**Rattus norvegicus Q7TP06, Nucleoporin SEH1**

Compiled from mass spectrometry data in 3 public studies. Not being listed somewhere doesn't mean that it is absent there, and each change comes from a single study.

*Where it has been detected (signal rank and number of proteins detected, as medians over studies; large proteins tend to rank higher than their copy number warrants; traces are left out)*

  thymus [rank 1100 of 3800 (1 study)]
  heart [rank 2400 of 6700 (1 study)]
  prostate [rank 2400 of 3900 (1 study)]